Cd36 – Platelet glycoprotein 4 in Rattus norvegicus

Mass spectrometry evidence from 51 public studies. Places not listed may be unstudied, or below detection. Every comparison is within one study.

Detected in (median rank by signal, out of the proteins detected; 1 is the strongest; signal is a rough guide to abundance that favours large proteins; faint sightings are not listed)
• blood — rank 27 of 1400 (1 study)
• NR8383 cells — rank 130 of 3700 (2 studies, 82 to 180)
• left ventricle — rank 200 of 5400 (1 study)
• spleen — rank 190 of 2600 (1 study)
• right ventricle — rank 240 of 3200 (2 studies, 220 to 250)
• biotube graft — rank 170 of 1600 (1 study)
• right atrium — rank 370 of 5700 (1 study)
• NR8383 macrophages — rank 180 of 1300 (1 study)
• heart — rank 220 of 2100 (13 studies, middle half 200 to 250)
• left atrium — rank 390 of 5600 (1 study)
• heart left ventricle — rank 300 of 3300 (5 studies, 200 to 920)
• heart ventricle — rank 270 of 2100 (1 study)
• muscle — rank 310 of 1400 (1 study)
• glomerulus — rank 730 of 6200 (1 study)
• intestinal fluid — rank 210 of 480 (1 study)
• lung — rank 750 of 5100 (3 studies, 420 to 890)
• skeletal muscle — rank 540 of 2600 (2 studies, 460 to 620)
• atrial cardiomyocytes — rank 740 of 4400 (1 study)
• cardiomyocytes — rank 790 of 3000 (3 studies, 380 to 1100)
• cardiomyocyte-neuron co-culture — rank 720 of 2500 (1 study)
• bronchoalveolar lavage fluid — rank 540 of 1100 (1 study)
• testis — rank 960 of 3000 (4 studies, 440 to 1400)
• kidney tubules — rank 1500 of 5900 (1 study)
• kidney — rank 1400 of 4000 (6 studies, 1200 to 2400)
• cochlea — rank 1200 of 2000 (1 study)
• liver — rank 1600 of 3100 (8 studies, middle half 1200 to 2000)
• bone marrow mesenchymal stromal cells — rank 3300 of 7300 (1 study)
• submandibular gland — rank 2800 of 4700 (1 study)
• frontal cortex — rank 4400 of 6700 (1 study)

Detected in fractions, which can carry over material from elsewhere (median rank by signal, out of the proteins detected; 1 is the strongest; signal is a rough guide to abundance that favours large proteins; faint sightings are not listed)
• spleen, extracellular matrix extract — rank 60 of 480 (1 study)
• heart, mitochondria — rank 200 of 790 (1 study)

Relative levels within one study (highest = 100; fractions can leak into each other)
• left ventricle 100, right ventricle 70, right atrium 35, left atrium 31
• heart 100, spleen 41, testis 19, lung 19, down to liver 2
• skeletal muscle 100, lung 65, testis 38, kidney 28
• microvascular fragment spheroids 100, angiotumoroids 16

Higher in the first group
• pregnancy (day 18 of gestation) vs non-pregnant — liver of adult female Wistar rats — 1.8× (n=7)
• 2 µM tebufenpyrad (24 h) vs DMSO solvent control — primary rat hepatocytes in culture — 5.2× (n=3)

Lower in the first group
• angiotumoroid (tumor cells plus microvascular fragments) vs microvascular fragment spheroid — angiotumoroids of primary rat breast tumor cells co-cultured with adipose-derived microvascular fragments in low-attachment culture vs spheroids of rat adipose-derived microvascular fragments grown in low-attachment culture — 5.9× (n=4)
• myocardial infarction vs sham operation, 15 days after operation — heart tissue of rats — 1.6× (n=3)
• doxorubicin vs saline — hearts of young Sprague-Dawley rats, males and females pooled — 1.7× (n=6)

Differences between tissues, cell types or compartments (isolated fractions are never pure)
• cardiac fibroblasts vs cardiomyocytes — Rattus norvegicus — quantified only in cardiomyocytes (n=3)
• kidney vs lung — Rattus norvegicus — 3.5× lower (n=8, technical repeats)
• tubules vs glomeruli, after ex vivo perifusion — Rattus norvegicus — 3.2× lower (n=3)
• left atrium vs left ventricle — heart tissue of rats — 3.3× lower (n=3)
• lung vs kidney — Rattus norvegicus — 2.2× higher (n=4)
• right atrium vs right ventricle — heart tissue of rats — 2× lower (n=3)
• skeletal muscle vs heart — Rattus norvegicus — 4.8× lower (n=8, technical repeats)
• leg muscle vs kidney — Rattus norvegicus — 3.9× higher (n=4)
• testis vs liver, both fresh frozen — Rattus norvegicus — 1.9× lower (n=4)